SusC homolog (BT_1631) in Bacteroides thetaiotaomicron

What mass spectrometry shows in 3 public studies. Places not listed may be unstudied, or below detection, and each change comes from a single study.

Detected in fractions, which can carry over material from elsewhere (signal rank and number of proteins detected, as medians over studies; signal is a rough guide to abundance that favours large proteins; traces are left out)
cultured cells, outer membrane vesicles: #210 of 760 (1 study)

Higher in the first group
Bacteroides thetaiotaomicron VPI-5482 cultures in minimal medium; egg-white protein vs glucose as sole carbon source: quantified only in Egg white (n=3)
Bacteroides thetaiotaomicron VPI-5482 cultures in minimal medium; mucin vs glucose as sole carbon source: quantified only in Mucin (n=3)
Bacteroides thetaiotaomicron VPI-5482 cultures in minimal medium; egg-white protein vs yeast protein as sole carbon source: quantified only in Egg white (n=4)

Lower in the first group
whole cells of Bacteroides thetaiotaomicron VPI-5482; rokA (glucokinase) deletion vs wild type: quantified only in wild type (n=5)